# Proteins in saliva of adult male Ornithodoros moubata soft ticks

Ornithodoros moubata is an argasid (soft) tick that transmits African swine fever virus and the relapsing-fever spirochete Borrelia duttoni in mainland Africa. Saliva was collected from newly moulted, unfed adult males after injecting pilocarpine, a drug that triggers salivary secretion, and each sample pooled the secretion of many ticks. Proteins were identified against a database built from the tick's own salivary gland transcripts, because no genome is available. Saliva proteins are studied as candidate antigens for anti-tick vaccines.

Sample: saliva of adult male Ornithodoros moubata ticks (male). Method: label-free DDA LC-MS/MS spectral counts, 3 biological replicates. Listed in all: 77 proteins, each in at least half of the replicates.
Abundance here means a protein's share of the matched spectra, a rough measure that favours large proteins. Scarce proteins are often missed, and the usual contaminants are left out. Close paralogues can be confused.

1. A0A1Z5LIL2 (Vitellogenin-1) [25%]
2. TSGP1 (Salivary lipocalin) [8%]
3. Q8IT76 (TEP1-F) [7.5%]
4. A0A1Z5KX70 (Lipoprotein) [4.7%]
5. A0A1Z5L6J9 (Enolase) [4.3%]
6. A0A1Z5L6N5 (Glyceraldehyde-3-phosphate dehydrogenase) [4.1%]
7. A0A1Z5LA30 (Serpin-2) [3.1%]
8. A0A1Z5LBS2 (Heme lipoprotein) [2.8%]
9. A0A1Z5LFF1 (Fructose-bisphosphate aldolase) [2.6%]
10. A0A1Z5L9F8 (Glyoxylate reductase/hydroxypyruvate reductase) [2.4%]
11. A0A1Z5LHY7 (Globin domain-containing protein) [1.7%]
12. A0A1Z5LGC3 (Actin Actin 1) [1.7%]
13. A0A1Z5L5R0 (Pyruvate kinase) [1.4%]
14. A0A1Z5LI89 (Phosphoglycerate kinase) [1.4%]
15. A0A1Z5L575 (Uncharacterized protein) [1.4%, detected in 2 of 3]
16. M9W8K9 (TSGP4) [1.2%]
17. A0A1Z5KWQ3 (Triosephosphate isomerase) [1.2%]
18. A0A1Z5L707 (Troponin T) [1.2%]
19. A0A1Z5L6T1 (Alpha-1,4 glucan phosphorylase) [1.1%]
20. Q6QD55 (Cystatin-2) [1.1%]
21. A0A1Z5LDG1 (Vitellogenin-1) [1.1%]
22. A0A1Z5KY13 (Galectin) [0.98%, detected in 2 of 3]
23. A0A1Z5L0U6 (Angiotensin-converting enzyme) [0.94%]
24. A0A1Z5KZA0 (Uncharacterized protein) [0.92%]
25. A0A1Z5L5U6 (SHSP domain-containing protein) [0.91%]
26. A0A1Z5KW47 (Endoplasmic reticulum chaperone BIP) [0.83%]
27. A0A1Z5KXG6 (Fatty acid-binding protein) [0.83%]
28. A0A1Z5L7F8 (Glucose-6-phosphate isomerase) [0.79%]
29. M9WB33 (Heat shock protein 83) [0.72%]
30. A0A1Z5LER2 (phosphoglucomutase (alpha-D-glucose-1,6-bisphosphate-dependent)) [0.68%]
31. A0A1Z5LA48 (Glycine proline-rich secreted protein) [0.68%]
32. A0A1Z5LI79 (Aldehyde dehydrogenase domain-containing protein) [0.63%]
33. A0A1Z5LD41 (Phosphoglycerate mutase) [0.57%]
34. A0A1Z5L684 (14-3-3 protein zeta) [0.54%]
35. A0A1Z5KUR3 (Rab GDP dissociation inhibitor) [0.52%]
36. A0A1Z5LG77 (Elongation factor 1-alpha) [0.49%]
37. A0A1Z5L6K6 (Transmembrane protein 41B) [0.44%]
38. A0A1Z5KYW3 (Arginine kinase) [0.4%]
39. A0A1Z5KWF5 (Protein disulfide-isomerase) [0.36%]
40. A0A1Z5LCJ1 (Keratinocyte transglutaminase) [0.35%, detected in 2 of 3]
41. M9W8K4 (Phospholipase A2) [0.35%]
42. A0A1Z5L6V6 (Catalase) [0.35%]
43. Q6QZV4 (Putative thyropin) [0.34%]
44. A0A1Z5LAR0 (BPTI/Kunitz inhibitor domain-containing protein) [0.33%]
45. A0A1Z5LBE6 (Peroxinectin) [0.33%, detected in 2 of 3]
46. A0A1Z5KXA0 (Cofilin) [0.3%]
47. A0A1Z5L535 (Zinc finger protein) [0.29%]
48. A0A1Z5LEE0 (Ezrin) [0.27%]
49. A0A1Z5L4J2 (thioredoxin-dependent peroxiredoxin) [0.27%]
50. A0A1Z5LC78 (MGC68843 protein) [0.27%]
51. A0A1Z5L967 (SHSP domain-containing protein) [0.26%, detected in 2 of 3]
52. A0A1Z5KXX2 (Peptidyl-prolyl cis-trans isomerase) [0.25%]
53. Q6QZV3 (Mucin/peritrophin-like protein) [0.24%]
54. A0A1Z5L731 (14-3-3 protein epsilon) [0.22%, detected in 2 of 3]
55. A0A1Z5L8N1 (AAEL012666-PA) [0.21%, detected in 2 of 3]
56. Q04669 (Moubatin) [0.2%]
57. A0A1Z5L908 (Salivary secreted protein) [0.2%, detected in 2 of 3]
58. A0A1Z5L001 (glycogen phosphorylase) [0.2%, detected in 2 of 3]
59. A0A1Z5L0G8 (Sulfatase 1A) [0.19%, detected in 2 of 3]
60. A0A1Z5KY37 (Calreticulin) [0.19%, detected in 2 of 3]
61. A0A1Z5KV49 (isocitrate dehydrogenase (NADP(+))) [0.19%, detected in 2 of 3]
62. A0A1Z5L5G3 (Nuclear pore complex protein nup155) [0.17%]
63. A0A1Z5L9G8 (Superoxide dismutase) [0.16%, detected in 2 of 3]
64. A0A1Z5LG54 (Fasciclin) [0.16%]
65. A0A1Z5L553 (Mitochondrial ubiquinol cytochrome c reductase) [0.16%, detected in 2 of 3]
66. A0A1Z5LAT8 (Phospholipase A2) [0.14%, detected in 2 of 3]
67. A0A1Z5LGF3 (Calmodulin 5) [0.14%]
68. A0A1Z5L1X1 (Vacuolar H+-ATPase V1 sector subunit G) [0.12%, detected in 2 of 3]
69. A0A1Z5KX24 (Uncharacterized protein) [0.11%, detected in 2 of 3]
70. A0A1Z5L730 (RNA-directed DNA polymerase from transposon X-element) [0.11%, detected in 2 of 3]
71. A0A1Z5KUD4 (Adenosylhomocysteinase) [0.11%, detected in 2 of 3]
72. A0A1Z5KV03 (Glutathione S-transferase) [0.11%, detected in 2 of 3]
73. A0A1Z5L8Q4 (Peptidyl-prolyl cis-trans isomerase) [0.11%, detected in 2 of 3]
74. A0A1Z5KXK4 (vesicle-fusing ATPase) [0.1%]
75. A0A1Z5LH74 (Tubulin alpha chain) [0.1%]
76. A0A1Z5KY49 (Salivary lipid interacting protein) [0.089%, detected in 2 of 3]
77. A0A1Z5KW45 (Fructose-1,6-bisphosphatase isozyme 2) [0.087%, detected in 2 of 3]

Vitellogenin and heme lipoprotein, yolk and lipid carriers typical of tick hemolymph, rank high next to secreted salivary proteins such as the lipocalins TSGP1 and TSGP4, moubatin, serpin, cystatin and a Kunitz-domain inhibitor. Glycolytic enzymes (enolase, glyceraldehyde-3-phosphate dehydrogenase, aldolase, pyruvate kinase), together with troponin T and arginine kinase, suggest that cellular material and possibly hemolymph enter the drug-induced secretion. These proteins may therefore not all be secreted into the host during natural feeding. Values are each protein's share of the spectra in a sample, not absolute amounts.